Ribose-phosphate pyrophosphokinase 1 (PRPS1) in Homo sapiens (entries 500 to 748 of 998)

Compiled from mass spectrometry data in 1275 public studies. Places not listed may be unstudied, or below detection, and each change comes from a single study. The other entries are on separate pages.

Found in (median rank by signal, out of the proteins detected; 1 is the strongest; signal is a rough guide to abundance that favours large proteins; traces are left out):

infrarenal aorta | #1000 of 2300 (1 study)
Kasumi-1 cells | #1500 of 4500 (3 studies, 820 to 1800)
MOLT-16 cells | #1300 of 3400 (1 study)
NUGC-4 cells | #1100 of 2300 (1 study)
trophoblast stem cells | #1600 of 5200 (2 studies, 750 to 2400)
SK-N-SH cells | #1300 of 3300 (1 study)
skeletal muscle | #1000 of 2100 (14 studies, middle half 660 to 1400)
Caco-2 cells | #1600 of 5200 (5 studies, 240 to 2500)
NB1 cells | #2000 of 8300 (2 studies, 990 to 3000)
induced hepatocytes | #1700 of 5900 (1 study)
subcutaneous adipose tissue | #1200 of 3100 (4 studies, 770 to 1500)
cardiac fibroblasts | #1300 of 3200 (2 studies, 1100 to 1400)
colon submucosa/wall | #1200 of 3000 (1 study)
HepG2 cells | #1700 of 6200 (19 studies, middle half 1400 to 2000)
SNU-C5 cells (Homo sapiens with Escherichia coli) | #2100 of 9100 (1 study)
thyroid | #970 of 1900 (1 study)
P12-ICHIKAWA cells | #1300 of 3300 (1 study)
HFFF-TERT fibroblasts (Homo sapiens with human cytomegalovirus) | #1900 of 7300 (1 study)
Huh7 cells (Homo sapiens with Severe acute respiratory syndrome coronavirus 2) | #2000 of 7600 (1 study)
RD cells (Homo sapiens with Enterovirus A71) | #1100 of 2600 (1 study)
UPMM2 cells | #1200 of 3000 (1 study)
epithelial cells | #1200 of 2900 (1 study)
low-grade serous ovarian carcinoma cell lines | #1700 of 5500 (1 study)
Huh1 cells | #1800 of 5900 (2 studies, 830 to 2700)
BT12 cells | #1100 of 2400 (1 study)
left ventricle | #1600 of 5000 (5 studies, 1000 to 2800)
UPMM3 cells | #1300 of 3200 (1 study)
kidney | #1300 of 3000 (3 studies, 1200 to 2700)
AML blasts | #1800 of 5800 (2 studies, 1100 to 2400)
gastric tumor tissue | #900 of 1500 (1 study)
MDA-MB-231-LM2 cells | #1800 of 5600 (1 study)
CCRF-CEM cells | #1400 of 3600 (1 study)
UPMD2 cells | #1300 of 3200 (1 study)
enteroids | #1900 of 6300 (1 study)
KMS-34 cells | #1600 of 4700 (1 study)
iPSC-derived podocytes | #1400 of 3400 (1 study)
A431 cells | #2100 of 7900 (3 studies, 940 to 2500)
urinary bladder | #1300 of 3100 (2 studies, 1000 to 1600)
MelJuSo cells | #1700 of 5000 (2 studies, 1500 to 1900)
limbal epithelial stem cells | #1500 of 4100 (1 study)
ECRF24 cells | #1400 of 3300 (1 study)
pancreatic tumor | #2200 of 8200 (2 studies, 1600 to 2700)
embryoid bodies | #2000 of 7200 (1 study)
HaCaT cells | #1700 of 4900 (6 studies, 870 to 2200)
SNU-C5 cells | #2100 of 8000 (1 study)
gingival fibroblasts (Homo sapiens with Human alphaherpesvirus 1) | #1700 of 5200 (1 study)
olfactory neuroepithelial cells | #1300 of 2900 (1 study)
cancer cell lines | #2000 of 6900 (2 studies, 1700 to 2400)
BT-20 cells | #2200 of 8100 (1 study)
HCCLM3 cells | #1900 of 5800 (1 study)
drain fluid | #940 of 1500 (1 study)
MCF-7 cells | #1700 of 4600 (25 studies, middle half 1400 to 2300)
bone marrow stromal stem cells | #1500 of 3700 (1 study)
HPB-ALL cells | #1400 of 3200 (1 study)
amygdala | #1000 of 1700 (1 study)
MEL202 R625G-DEG cells | #2200 of 7900 (1 study)
A375 cells | #1900 of 5800 (15 studies, middle half 870 to 2800)
dentate gyrus | #1700 of 4900 (1 study)
NCI-H838 cells | #1400 of 3100 (1 study)
H292 cells | #1000 of 1700 (1 study)
lymph node perfusate | #950 of 1500 (1 study)
triple-negative breast cancer cells | #1200 of 2300 (1 study)
HaCaT cells (Homo sapiens with Human alphaherpesvirus 1) | #1900 of 5800 (1 study)
MCF10A cells | #1500 of 3400 (9 studies, middle half 1100 to 1700)
pancreatic stroma | #1100 of 2000 (1 study)
cortical neurons | #1200 of 2200 (1 study)
BJ fibroblasts | #1300 of 2500 (1 study)
visceral adipose tissue | #1200 of 2400 (2 studies, 1000 to 1500)
breast cell lines | #1200 of 2300 (1 study)
type 1 skeletal muscle fibers | #1100 of 1900 (1 study)
OKF6/TERT1 cells | #1600 of 4100 (1 study)
heart | #1700 of 4200 (3 studies, 600 to 2800)
SUM159PT cells | #1900 of 5600 (5 studies, 280 to 2800)
lung airway cells | #990 of 1500 (1 study)
iPSC-derived astrocytes | #2100 of 6800 (4 studies, 1900 to 2200)
colon mucosa | #1700 of 4600 (2 studies, 1300 to 2200)
SQ20B cells | #1500 of 3200 (1 study)
low-grade serous ovarian cancer cells | #1500 of 3400 (1 study)
keratinocytes | #1600 of 4000 (5 studies, 1500 to 2200)
cancer-associated fibroblasts | #2100 of 6700 (2 studies, 2000 to 2200)
SeAx cells | #1500 of 3500 (1 study)
SK-BR-3 cells | #1900 of 5600 (3 studies, 1300 to 3000)
lymphoblastoid cells | #1600 of 3600 (2 studies, 1200 to 2000)
PEER cells | #1500 of 3400 (1 study)
left ventricle myocardium | #1400 of 2700 (2 studies, 1200 to 1500)
urothelial cells (Homo sapiens with BK polyomavirus) | #2300 of 7500 (1 study)
monocyte-derived macrophages | #2000 of 5700 (6 studies, 1100 to 3900)
HLE-B3 cells | #1800 of 4600 (1 study)
Flp-In T-REx 293 cells | #2400 of 8300 (1 study)
MUTZ-3 cells | #1700 of 4200 (1 study)
SW48 cells | #1600 of 3400 (1 study)
urothelial cells | #2300 of 7500 (1 study)
OCI-AML2 cells | #1900 of 5200 (2 studies, 1200 to 2700)
WM239A cells | #2300 of 7200 (1 study)
air-liquid interface bronchial epithelial cultures (Homo sapiens with Rhinovirus C) | #1200 of 1900 (1 study)
bronchial epithelial cells (Homo sapiens with Severe acute respiratory syndrome-related coronavirus) | #2000 of 5400 (1 study)
distal colon | #1100 of 1600 (1 study)
MOLT-4 cells | #2000 of 5600 (2 studies, 2000 to 2100)
carotid atherosclerotic plaque | #1500 of 3000 (2 studies, 910 to 2100)
exocrine pancreas | #2100 of 5800 (2 studies, 1500 to 2600)
myocardium | #1500 of 2800 (1 study)
SK-N-SH cells (Homo sapiens with Severe acute respiratory syndrome coronavirus 2) | #1900 of 4600 (1 study)
macrophages | #1700 of 3600 (2 studies, 700 to 2600)
temporal cortex | #1900 of 4800 (2 studies, 1400 to 2400)
fibroblasts (Homo sapiens with human cytomegalovirus) | #2300 of 6600 (1 study)
T47D cells | #2000 of 5200 (6 studies, 1600 to 2900)
MDA-MB-468 cells | #2200 of 6200 (4 studies, 1600 to 2800)
osteosarcoma cells | #2400 of 7100 (1 study)
VL-17A cells | #2200 of 6100 (1 study)
soleus muscle | #1900 of 4700 (2 studies, 1700 to 2200)
BT-474 cells | #2200 of 5800 (4 studies, 1600 to 3200)
bronchial epithelial cells (Homo sapiens with Severe acute respiratory syndrome coronavirus 2) | #2100 of 5400 (1 study)
glioblastoma stem cells | #1700 of 3400 (1 study)
bronchial epithelial cells | #1900 of 4600 (2 studies, 1900 to 2000)
LS174T cells | #2000 of 4700 (2 studies, 1600 to 2400)
tumor interstitial fluid | #1400 of 2200 (1 study)
KGN cells | #1900 of 4100 (3 studies, 810 to 2000)
fibroblastic foci | #1500 of 2700 (1 study)
MD55A3 cells | #2600 of 7700 (1 study)
adrenal gland | #2400 of 6900 (2 studies, 1400 to 3400)
prostate | #2000 of 4700 (2 studies, 1200 to 2800)
QH cells | #1800 of 3500 (1 study)
HepaRG cells | #1400 of 2200 (3 studies, 940 to 1400)
mitral valve | #1600 of 3000 (1 study)
choroid plexus organoids | #2400 of 6300 (1 study)
451Lu cells | #1900 of 4000 (1 study)
coronary artery endothelial cells | #1900 of 3900 (4 studies, 1000 to 2500)
astrocytes (Homo sapiens with Severe acute respiratory syndrome coronavirus 2) | #2300 of 5600 (1 study)
skin | #1900 of 3700 (7 studies, 1000 to 3000)
olfactory mucosa | #1800 of 3300 (1 study)
astrocytes (Homo sapiens with Human immunodeficiency virus 1 with Severe acute respiratory syndrome coronavirus 2) | #2300 of 5600 (1 study)
placenta barrier model | #2600 of 7000 (1 study)
monocyte-derived mature dendritic cells | #1900 of 3900 (1 study)
THP-1 macrophages (Homo sapiens with Vaccinia virus) | #2600 of 7200 (1 study)
1BR3-hTERT cells | #2700 of 7400 (1 study)
CHME3 cells | #1900 of 3800 (1 study)
VCaP cells | #2500 of 6300 (2 studies, 1600 to 3300)
LN-229 cells | #1700 of 2900 (1 study)
IGROV1 cells | #2300 of 5200 (1 study)
OVCAR-3 cells | #2900 of 8700 (2 studies, 1900 to 4000)
Calu-3 cells | #2700 of 7400 (2 studies)
92-1 cells | #1700 of 2900 (1 study)
colon organoids | #2300 of 5400 (2 studies, 1900 to 2800)
colorectal tumor | #2000 of 4000 (3 studies, 1800 to 2500)
ovarian carcinoma | #2100 of 4400 (1 study)
HCT-15 cells | #2400 of 5400 (1 study)
intracellular in epithelial cells (Pseudomonas aeruginosa with Homo sapiens) | #2100 of 4200 (1 study)
1321N1 cells | #3400 of 11000 (1 study)
circulating osteoprogenitor cells | #1700 of 2900 (1 study)
jejunal enterocytes | #2500 of 6200 (1 study)
CuFi-5 cells | #2000 of 3700 (1 study)
intestinal epithelial cell monolayers | #2400 of 5500 (1 study)
tumor | #2600 of 6200 (1 study)
UMRC-2 cells | #1600 of 2400 (1 study)
MKN cells | #1600 of 2200 (1 study)
liver metastasis | #2800 of 7000 (1 study)
colon cancer cells | #2600 of 6100 (1 study)
HFFF-TERT fibroblasts | #2800 of 6900 (2 studies, 2700 to 2800)
placental villi | #1900 of 3200 (1 study)
bone marrow mesenchymal stem cells | #2500 of 5500 (2 studies, 1400 to 3600)
OVSAHO cells | #2400 of 5000 (1 study)
mature monocyte-derived dendritic cells (Homo sapiens with human herpesvirus 1) | #2100 of 3800 (1 study)
placental villi (Homo sapiens with Zika virus) | #1900 of 3200 (1 study)
transplanted colon organoids | #2800 of 6700 (1 study)
HFFF-TERT fibroblasts (Homo sapiens with Vaccinia virus) | #2900 of 6900 (2 studies)
Ishikawa cells | #2500 of 5400 (2 studies, 1600 to 3400)
Caco-2 cells (Homo sapiens with Severe acute respiratory syndrome coronavirus 2) | #2400 of 5100 (4 studies, 2200 to 3300)
colon | #2300 of 4300 (6 studies, 970 to 2800)
ovarian clear cell carcinoma cells | #2700 of 6100 (1 study)
monocytes | #2200 of 3900 (1 study)
monocyte-derived mature dendritic cells (Homo sapiens with Human alphaherpesvirus 1) | #2200 of 3900 (1 study)
Panc 10.05 cells | #2600 of 5500 (1 study)
osteoblasts | #2900 of 7100 (1 study)
tumor pericytes | #2600 of 5600 (1 study)
mesangial cells | #2900 of 6800 (1 study)
THP-1 cells (Homo sapiens with Mycobacterium marinum) | #1900 of 3100 (1 study)
ileum | #2100 of 3500 (1 study)
SNU-387 cells | #2800 of 6300 (2 studies, 2400 to 3200)
C3A cells | #2100 of 3400 (1 study)
iPSC-derived astrocytes (Homo sapiens with JC polyomavirus) | #3100 of 7600 (1 study)
temporal artery | #2300 of 4200 (1 study)
C-28/I2 cells | #2200 of 3800 (1 study)
monocyte-derived mature dendritic cells (Homo sapiens with Human alphaherpesvirus 2) | #2300 of 3900 (1 study)
brain endothelial cells | #3400 of 8500 (1 study)
intermediate monocytes | #2400 of 4100 (1 study)
K029A cells | #3000 of 6600 (1 study)
JJN-3 cells | #3400 of 8400 (1 study)
bile duct | #2500 of 4600 (1 study)
stratum corneum | #2200 of 3500 (1 study)
dermal lymphatic endothelial cells | #2500 of 4600 (1 study)
OV231 cells | #3100 of 7200 (1 study)
urothelial tumoroids | #2300 of 3800 (1 study)
heart left ventricle | #3100 of 6800 (2 studies, 2400 to 3800)
HSC-6 cells | #2100 of 3200 (1 study)
A1847 cells | #2500 of 4400 (1 study)
synovial membrane | #3200 of 7000 (1 study)
RH36 cells | #2500 of 4300 (1 study)
pericytes | #3100 of 6500 (1 study)
mature monocyte-derived dendritic cells | #2400 of 3800 (1 study)
EGI-1 cells | #2900 of 5800 (1 study)
SU.86.86 cells | #3400 of 7900 (1 study)
cardiac endothelial cells | #3500 of 8400 (1 study)
MCF7 and T47D cells | #3300 of 7400 (1 study)
breast tumor | #2500 of 4000 (4 studies, 1300 to 2900)
testis | #2400 of 3900 (2 studies, 880 to 3900)
skin organoid epidermis | #3300 of 7100 (1 study)
colon goblet cells | #3200 of 6800 (1 study)
oral squamous cell carcinoma | #2600 of 4600 (1 study)
aortic endothelial cells | #3600 of 8600 (1 study)
ES-2 cells | #2700 of 4800 (1 study)
DKFZ-BT66 cells | #3000 of 5700 (1 study)
PEO1 cells | #3100 of 6300 (1 study)
liver endothelial cells | #3600 of 8400 (1 study)
HGEK-16 gingival keratinocytes (Homo sapiens with Aggregatibacter actinomycetemcomitans) | #2300 of 3300 (1 study)
BeWo b30 cells | #2500 of 4000 (1 study)
TEX cells | #3300 of 6800 (1 study)
pericytes (Homo sapiens with Human immunodeficiency virus 1 with Severe acute respiratory syndrome coronavirus 2) | #3200 of 6500 (1 study)
HGEK-16 gingival keratinocytes (Homo sapiens with Aggregatibacter aphrophilus) | #2300 of 3300 (1 study)
HFFF-TERT fibroblasts (Homo sapiens with Human betaherpesvirus 5) | #3400 of 7000 (2 studies, 2800 to 3900)
esophagus | #3100 of 6000 (1 study)
B cells | #2700 of 4400 (2 studies, 980 to 4500)
iPSC-derived cardiomyocyte differentiation culture | #2700 of 4400 (1 study)
HepAD38 cells | #2700 of 4400 (1 study)
rectal cancer | #2600 of 4000 (1 study)
CaOV3 cells | #3000 of 5000 (1 study)
urothelial tumor cells | #2600 of 3700 (1 study)
endothelial colony forming cells | #3900 of 8300 (1 study)
lung endothelial cells | #3900 of 8500 (1 study)
kidney endothelial cells | #3900 of 8500 (1 study)
pericytes (Homo sapiens with Severe acute respiratory syndrome coronavirus 2) | #3400 of 6500 (1 study)
Hep3B2.1-7 cells | #3500 of 6600 (1 study)
kidney cortex | #3400 of 6200 (1 study)
DKFZ-BT40 cells | #3300 of 5600 (1 study)
KURAMOCHI cells | #3100 of 5100 (1 study)
iPSC-derived neuronal cells | #3800 of 7600 (1 study)
iPSC-derived cardioids | #3000 of 4600 (1 study)
HSMM-C3 cells | #2800 of 4100 (1 study)
giant cell tumor of bone cells | #3700 of 7000 (1 study)
iPSC-derived neural cells | #4000 of 8300 (1 study)
hESC-derived organoids | #3800 of 7200 (1 study)
blood outgrowth endothelial cells | #4100 of 8300 (1 study)
kidney tubulointerstitium | #3700 of 6800 (1 study)
Hs 578T cells | #3400 of 5600 (2 studies, 3000 to 3800)
SW1990 cells | #3900 of 7000 (1 study)
NCI-H1568 cells | #4000 of 7200 (1 study)
GP2d cells | #3800 of 6200 (1 study)
fibroblasts (Homo sapiens with Human betaherpesvirus 5) | #4100 of 6900 (1 study)
cultured breast cell line | #4200 of 6900 (1 study)
intestinal organoid monolayers (Homo sapiens with microbial community) | #4300 of 6300 (1 study)